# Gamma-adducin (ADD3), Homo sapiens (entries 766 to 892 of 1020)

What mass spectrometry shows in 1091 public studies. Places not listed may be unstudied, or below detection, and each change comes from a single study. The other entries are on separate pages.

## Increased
human SH-SY5Y neuroblastoma cells | retinoic acid then retinoic acid plus TPA in 10% FBS for 6 days vs undifferentiated | 2.8-fold (n=3)
human SH-SY5Y neuroblastoma cells | retinoic acid in 3% FBS for 6 days vs undifferentiated | 4.1-fold (n=3)
human SH-SY5Y neuroblastoma cells | retinoic acid then retinoic acid plus TPA in 3% FBS for 6 days vs undifferentiated | 3.1-fold (n=3)
human SH-SY5Y neuroblastoma cells | differentiation for 10 days vs undifferentiated, wild type | 2.2-fold (n=3)
human pluripotent stem cells differentiating into cerebral organoids | 4 days vs 0 min of differentiation | 1.4-fold (n=4)
laser-microdissected grey matter of temporal cortex from human post-mortem brain | semantic dementia vs non-demented controls | 1.9-fold (n=22)
formalin-fixed paraffin-embedded testis biopsies from men with azoospermia | Sertoli cell only syndrome vs obstructive azoospermia with normal spermatogenesis | 1.6-fold (n=9)

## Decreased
human A1847 ovarian cancer cells | thalidomide-degrader-resistant vs parental | 1.7-fold (n=4)
BRAF-inhibitor-resistant human A375R melanoma cells selected with PLX4032 | CR-1-31-B (10 nM, 36 h) vs DMSO | 1.7-fold (n=4)
human A549 cells | NS1 G184R vs NS1 G184 virus (dsRNA-binding mutant, F103/M106 background) | 1.7-fold (n=6)
adrenal gland tissue from children | adrenocortical tumour vs normal adrenal tissue | 1.9-fold (n=32)
primary B cells isolated from human peripheral blood and cultured | EBV infection (2 days) vs uninfected | 2.2-fold (n=3)
primary B cells isolated from human peripheral blood and cultured | EBV infection (4 days) vs uninfected | 1.8-fold (n=3)
primary B cells isolated from human peripheral blood and cultured | EBV infection (7 days) vs uninfected | 1.6-fold (n=3)
primary B cells isolated from human peripheral blood and cultured | EBV infection (14 days) vs uninfected | 1.7-fold (n=3)
primary B cells isolated from human peripheral blood and cultured | EBV infection (28 days) vs uninfected | 1.8-fold (n=3)
human bone marrow-derived mesenchymal stromal cells expanded in culture | adipogenic differentiation (14 days) vs undifferentiated | 3-fold (n=5)
surgically resected breast tissue from patients with triple-negative breast cancer | triple-negative breast tumor vs matched adjacent non-tumor tissue | 3-fold (n=9)
human BT-549 breast cancer cells vs human MCF-10A breast epithelial cells | BT-549 triple-negative breast cancer cells vs non-tumorigenic MCF-10A cells | 6.2-fold (n=9)
primary chronic lymphocytic leukemia B cells from peripheral blood of patients, cultured ex vivo | 24 h after BCR stimulation vs before stimulation | 1.8-fold (n=6)
primary chronic lymphocytic leukemia B cells from peripheral blood of patients, cultured ex vivo | 48 h after BCR stimulation vs before stimulation | 3.5-fold (n=6)
primary chronic lymphocytic leukemia B cells from peripheral blood of patients, cultured ex vivo | 96 h after BCR stimulation vs before stimulation | 4.8-fold (n=6)
extracellular vesicles isolated from the interstitium of human colon tissue | colon tumour vs non-tumour mucosa | 2.2-fold (n=10)
colon tissue from colorectal cancer patients | colorectal cancer tumor vs adjacent normal tissue | 1.6-fold (n=45)
colorectal cancer patient-derived organoid cells expanded in culture | interferon gamma (600 ng/ml, 48 h) vs DMSO vehicle control | 1.5-fold (n=3)
colorectal adenocarcinoma tissue of colorectal cancer patients vs colonic mucosa of colorectal cancer patients | colorectal adenocarcinoma vs matched benign colonic mucosa | 1.6-fold (n=15)
10-week cortical organoids differentiated from human induced pluripotent stem cells vs human induced pluripotent stem cells (UCLiOO017-A-1 line) | cortical organoids (IDMA medium) vs undifferentiated iPSCs | 1.7-fold (n=3)
10-week cortical organoids differentiated from human induced pluripotent stem cells vs human induced pluripotent stem cells (UCLiOO017-A-1 line) | cortical organoids (BrainPhys medium) vs undifferentiated iPSCs | 2.2-fold (n=3)
adipocytes differentiated in culture from stromal vascular fraction cells of human subcutaneous adipose tissue | rosiglitazone vs solvent control | 1.6-fold (n=7)
human HCT116 cells | indisulam (24 h) vs DMSO | 1.9-fold (n=6)
human HEK293 wild-type cells | hypoxia (1% O2, 1 week) vs normoxia (21% O2) | 2.3-fold (n=3)
human HEK293T cells | MG132 vs DMSO in complete medium | 2.1-fold (n=4)
human HEK293T cells | MG132 vs DMSO in cysteine-free medium | 2.1-fold (n=4)
human HEK293T cells | MLN4924 vs DMSO in cysteine-free medium | 1.5-fold (n=4)
human HFF-1 foreskin fibroblasts | HCMV infection (48 h) vs mock, in wild-type cells | 1.6-fold (n=4)
human HFF-1 foreskin fibroblasts | HCMV infection (72 h) vs mock, in wild-type cells | 2.5-fold (n=4)
human HFF-1 foreskin fibroblasts | HCMV infection (48 h) vs mock, in ZAP knockout cells | 1.9-fold (n=4)
human HFF-1 foreskin fibroblasts | HCMV infection (72 h) vs mock, in ZAP knockout cells | 3.4-fold (n=4)
human HMC3 microglial cells | Torin2 (24 h) vs DMSO | 2.3-fold (n=3)
human HMC3 microglia cells | PLD3 knockout vs wild type | 1.6-fold (n=3)
human HT-1080 cells | NCGC-6782 (1 µM, 24 h) vs DMSO | 1.5-fold (n=4)
human HT-29 colorectal adenocarcinoma cells | 50 µM mitragynine (24 h) vs DMSO vehicle | 1.6-fold (n=5)
H9 human embryonic stem cells differentiating into induced neurons by NGN2 induction | day 6 vs day 0 of neuronal differentiation | 1.3-fold (n=2)
H9 human embryonic stem cells differentiating into induced neurons by NGN2 induction | day 8 vs day 0 of neuronal differentiation | 2-fold (n=2)
H9 human embryonic stem cells differentiating into induced neurons by NGN2 induction | day 10 vs day 0 of neuronal differentiation | 2.2-fold (n=2)
H9 human embryonic stem cells differentiating into induced neurons by NGN2 induction | day 12 vs day 0 of neuronal differentiation | 2.2-fold (n=2)
human iPSC-derived cells carrying doxycycline-inducible NGN2, cultured feeder-free | day 7 of neuronal induction vs undifferentiated iPSCs | 2.9-fold (n=3)
human induced pluripotent stem cells 201B7 vs human dermal fibroblasts HDF1388 in culture | iPSC 201B7 vs parental dermal fibroblasts | quantified only in Fibroblasts (n=3)
small extracellular vesicles from the supernatant of human iPSC-derived astrocytes | TNFα and IL-1β stimulation (14 days) vs unstimulated | 1.7-fold (n=5)
decellularized extracellular matrix deposited by iPSC-derived cardiac fibroblasts | pro-fibrotic conditions (no bFGF, higher seeding density) vs control (bFGF) | 1.9-fold (n=3)
human KOLF2.1J iPSCs differentiated into neurons in culture | day 7 of neuronal differentiation vs undifferentiated iPSCs | 1.9-fold (n=5)
human KOLF2.1J iPSCs differentiated into neurons in culture | day 10 of neuronal differentiation vs undifferentiated iPSCs | 1.7-fold (n=5)
human KOLF2.1J iPSCs differentiated into neurons in culture | day 14 of neuronal differentiation vs undifferentiated iPSCs | 1.7-fold (n=5)
human NGN3-inducible iPSC-derived neurons (NGN3m line) differentiated in culture | day 1 vs day 0 of doxycycline-induced NGN3 differentiation | 1.5-fold (n=3)
human NGN3-inducible iPSC-derived neurons (NGN3m line) differentiated in culture | day 3 vs day 0 of doxycycline-induced NGN3 differentiation | 2.5-fold (n=3)
human NGN3-inducible iPSC-derived neurons (NGN3m line) differentiated in culture | day 5 vs day 0 of doxycycline-induced NGN3 differentiation | 2.1-fold (n=3)
human JMSU1 bladder cancer cells | erdafitinib-resistant vs parental | 2-fold (n=3)
human K029A melanoma cells | pitavastatin plus GGPP vs pitavastatin alone, in BRAF-inhibitor resistant cells | 1.6-fold (n=3)
human K562 cells with SNORD127 gene inactivated | PMA vs untreated, in SNORD127-inactivated cells | 1.7-fold (n=3)
human K562 cells with SNORD98 gene inactivated | PMA vs untreated, in SNORD98-inactivated cells | 1.7-fold (n=4)
lysosomes isolated by Lyso-IP from human K562 CRISPRi cells (total lysosomal extract) | ATP6V1E1 knockdown vs non-targeting control | 1.7-fold (n=3)
human K562 chronic myeloid leukemia cells and their imatinib-resistant derivative ImR | imatinib-resistant ImR vs parental K562, both drug-free | 2-fold (n=4)
adjacent non-tumour kidney tissue from patients with chromophobe renal cell carcinoma | chromophobe renal cell carcinoma tumour vs adjacent healthy kidney tissue | 4.7-fold (n=10)
fresh-frozen tumour tissue from patients with liver or bile duct cancers | hepatocellular carcinoma vs intrahepatic cholangiocarcinoma on normal liver | 3.6-fold (n=6)
liver tissue of patients with metastatic colorectal cancer vs colon tissue of patients with metastatic colorectal cancer | liver metastasis vs normal adjacent colon mucosa | 2.6-fold (n=4)
human LNCaP cells grown in charcoal-stripped serum medium | 10 nM R1881 vs ethanol vehicle | 1.9-fold (n=3)
lung tissue of non-small cell lung cancer patients | lung tumor vs normal tumor-adjacent tissue | 1.9-fold (n=25)
monocyte-derived myeloid cells from healthy human blood donors vs monocytes from healthy human blood donors | M1 macrophages vs monocytes | 4-fold (n=3)
monocyte-derived myeloid cells from healthy human blood donors vs monocytes from healthy human blood donors | M2 macrophages vs monocytes | 3.9-fold (n=3)
human MCF7 breast cancer cells | tamoxifen-resistant (TAMR) cells with 4-hydroxytamoxifen vs parental cells in normal medium | 1.5-fold (n=3)
human NCI-H1944 lung adenocarcinoma cells | IFN-γ (48 h) vs no IFN-γ, both with negative control siRNA | 1.3-fold (n=3)
human OMM2.5 uveal melanoma cells expressing Cas9 with a doxycycline-inducible CDS2 sgRNA | doxycycline-induced CDS2 knockout vs DMSO vehicle | 1.5-fold (n=3)
human OV231 ovarian cancer cells | wheldone (1 µM, 24 h) vs DMSO | 1.7-fold (n=3)
human OVCAR3 ovarian cancer cells | wheldone (1 µM, 24 h) vs DMSO | 1.5-fold (n=3)
human PC-3 prostate cancer cells | long-term zinc treatment vs untreated | 2.1-fold (n=3)
human induced pluripotent stem cell-derived retinal pigment epithelium monolayers | 48 h after enzymatic dissociation vs undissociated monolayer | 1.8-fold (n=3)
human RPE1 cells arrested in G1 with palbociclib | enlarged cells vs contact-inhibited cells, both in palbociclib for 6 days | 1.4-fold (n=3)
full-thickness skin biopsies from leg wounds of healthy older adults | 2 days after wounding vs 1 day after wounding | 1.3-fold (n=14)
full-thickness skin biopsies from leg wounds of healthy older adults | 7 days after wounding vs 1 day after wounding | 1.8-fold (n=14)
human SK-N-BE2 neuroblastoma cells | VZV infection (22 h) vs uninfected | 1.5-fold (n=4)
in vitro stimulated primary human T cells | chronic vs acute stimulation at day 6 | 3.1-fold (n=3)
in vitro stimulated primary human T cells | chronic vs acute stimulation at day 8 | 5.4-fold (n=3)
human U-2 OS osteosarcoma cells | CPSF6 knockdown vs non-silencing control, both at 37 °C | 1.8-fold (n=4)
human U-2 OS osteosarcoma cells | CPSF6 knockdown vs non-silencing control, both at 32 °C | 1.8-fold (n=4)
human U-2 OS osteosarcoma cells | CPSF6 knockdown vs non-silencing control, both at 39 °C | 1.7-fold (n=4)
human U-2 OS osteosarcoma cells | 32 °C vs 37 °C in non-silencing control cells | 1.9-fold (n=4)
human U-2 OS osteosarcoma cells | 32 °C vs 37 °C in CPSF6 knockdown cells | 1.9-fold (n=4)
primary human umbilical vein endothelial cells (HUVEC) cultured in vitro | 1 mM glyoxal (48 h) vs untreated | 1.8-fold (n=4)
human UM-Chor1 chordoma cells expressing Cas9 | TBXT-inhibiting DARPin D4 vs control DARPin E3_5, both with non-targeting sgRNA | 1.9-fold (n=3)
human UM-Chor1 chordoma cells expressing Cas9 | TBXT-inhibiting DARPin D4 vs control DARPin E3_5, both with IGFBP3 knockout | 1.8-fold (n=3)
uterine fibroid tissue from women undergoing surgery vs uterine myometrium tissue from women undergoing surgery for uterine fibroids | fibroid vs myometrium | 1.3-fold (n=39)
human VCaP prostate cancer cells after 2 days in hormone-deprived medium | 1 nM R1881 for 28 h vs DMSO | 1.5-fold (n=3)

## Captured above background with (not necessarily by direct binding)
streptavidin pull-downs from human 16HBE bronchial epithelial cells | CAR-BirA BioID vs control construct | quantified only in CAR-BirA (n=4)
PhastID proximity-labeling streptavidin pull-downs from human A549 cells | wild-type KRAS PhastID pull-down vs no-bait control | 16-fold (n=3)
PhastID proximity-labeling streptavidin pull-downs from human A549 cells | KRAS G12C PhastID pull-down vs no-bait control | 14-fold (n=3)
PhastID proximity-labeling streptavidin pull-downs from human A549 cells | KRAS G12D PhastID pull-down vs no-bait control | 9.1-fold (n=3)
PhastID proximity-labeling streptavidin pull-downs from human A549 cells | KRAS G12V PhastID pull-down vs no-bait control | 6.4-fold (n=3)
BioID proximity-labeling pull-downs from human Flp-In T-REx 293 cells | BirA-ADAR1 p110 vs BirA-GFP, both interferon alpha 2a treated | 2.2-fold (n=3)
BirA*-FLAG bait BioID streptavidin pull-downs from human Flp-In T-REx 293 cells | Kir2.1 wild-type BioID vs transmembrane control BioID | quantified only in Kir2.1 WT (n=3)
BioID streptavidin pull-downs from human HEK293 cells | AXL-BirA-HA pull-down vs BirA-HA alone, both not stimulated | quantified only in AXL bait (n=3)
BioID streptavidin pull-downs from human HEK293 cells | AXL-BirA-HA pull-down vs BirA-HA alone, both stimulated with GAS6 | quantified only in AXL bait GAS6 (n=3)
proximity-labelled proteins in human Flp-In T-REx 293 UPF3B knockout cells | TurboID-UPF3B wild type vs TurboID control | quantified only in UPF3B wild type (n=3)
streptavidin pull-downs from human Flp-In T-REx HEK293 cells expressing BirA* fusion proteins, treated with tetracycline and biotin | EPHB6-BirA*-FLAG pull-down vs YFP-BirA*-FLAG control | 7.9-fold (n=3)
streptavidin pull-downs of biotinylated proteins from human HEK293 cells | TurboID-CFTR WT pull-down vs non-transfected cells | quantified only in TurboID-CFTR WT (n=4)
streptavidin pull-downs of miniTurbo proximity labelling in human Flp-In T-REx 293 cells | LYN-miniTurbo pull-down vs GFP-miniTurbo, both DMSO | 7.9-fold (n=3)
anti-FLAG pull-downs from human HEK-293 cells | MAGOH-Δ37 pull-down vs anti-FLAG control | 2.4-fold (n=3)
human 293T cells expressing APEX2 alone or APEX2-tagged ER exit site components | APEX2-SEC13 vs APEX2 alone, in parental cells | quantified only in PAR SEC13 (n=4)
streptavidin pull-downs from human HEK293T cells | miniTurbo-CSNK1G1 (30 min biotin) vs miniTurbo-V5 alone (60 min biotin) | quantified only in CK1γ1 bait (n=3)
streptavidin pull-downs from human HEK293T cells | miniTurbo-CSNK1G2 (30 min biotin) vs miniTurbo-V5 alone (60 min biotin) | quantified only in CK1γ2 bait (n=3)
streptavidin pull-downs from human HEK293T cells | miniTurbo-CSNK1G3 (30 min biotin) vs miniTurbo-V5 alone (60 min biotin) | quantified only in CK1γ3 bait (n=3)
Strep-Tactin pull-downs from human HEK293T cells | AKAP2 pull-down vs empty vector pull-down | quantified only in AKAP2 bait (n=3)
streptavidin pull-downs from human HEK293 T-REx cells expressing BirA*-FLAG fusions, induced with tetracycline and treated with biotin | EPHA2-BirA*-FLAG BioID vs YFP-BirA*-FLAG control | 8.1-fold (n=3)
BioID streptavidin pull-downs from human LN229 glioblastoma cells | AXL-BirA-HA pull-down vs BirA-HA alone, both not stimulated | quantified only in AXL bait (n=3)
BioID streptavidin pull-downs from human LN229 glioblastoma cells | AXL-BirA-HA pull-down vs BirA-HA alone, both stimulated with GAS6 | quantified only in AXL bait GAS6 (n=3)
streptavidin pull-downs of biotinylated proteins from human MRC-5/hTERT lung fibroblasts expressing TurboID fusions | TYK2-TurboID vs TurboID-GFP-NES, no IFN-α2 | 4-fold (n=3)
streptavidin pull-downs of biotinylated proteins from human MRC-5/hTERT lung fibroblasts expressing TurboID fusions | TYK2-TurboID vs TurboID-GFP-NES, both with IFN-α2 for 20 min | 4.6-fold (n=3)
streptavidin pull-downs of biotinylated proteins from human MRC-5/hTERT lung fibroblasts expressing TurboID fusions | TYK2-TurboID vs TurboID-GFP-NES, both with IFN-α2 for 120 min | 3.2-fold (n=3)
RNA pull-downs from differentiated primary human skeletal muscle myotubes | TMEM9B-AS1 RNA pull-down vs negative control RNA pull-down | 8.6-fold (n=3)
streptavidin pull-downs from a human pancreatic cell line (KP4, Suit-2 or h6c7) expressing BirA* constructs | BirA*-KRasG12V pull-down vs BirA* alone, cells on plastic dishes | quantified only in KRas plastic (n=3)
anti-rabbit IgG and antibody pull-downs from human PC-3M prostate cancer cells | anti-KMT9α pull-down vs rabbit IgG | quantified only in KMT9α IP (n=3)
anti-HA pull-downs from human SH-SY5Y neuroblastoma cell lysates | HA-Ub-PA probe pull-down vs no-probe control | 2.6-fold (n=2)
immunoprecipitates from human U2OS cells | anti-SUMO2/3 IP vs control IgG IP, in SENP3 knockout cells | 2.8-fold (n=3)
anti-telomere-factor ChIP pull-downs of crosslinked chromatin from human U2OS cells | ZBTB48 ChIP vs IgG ChIP | 2.1-fold (n=4)

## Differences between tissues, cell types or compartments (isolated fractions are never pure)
Homo sapiens | embryonal carcinoma cells vs foreskin fibroblasts | 35-fold lower (n=3)
Homo sapiens A549 cells | late vs early endosomes, infected without amphotericin B | 2-fold lower (n=3)
Homo sapiens | primary adipocytes vs stromal vascular fraction | 3.4-fold lower (n=7)
extracellular vesicles isolated by density gradient from postmortem brain tissue of individuals with Alzheimer's disease | density fraction 4 (endo-lysosomal-enriched EVs) vs fraction 1 (plasma membrane-enriched EVs) | 1.7-fold higher (n=8)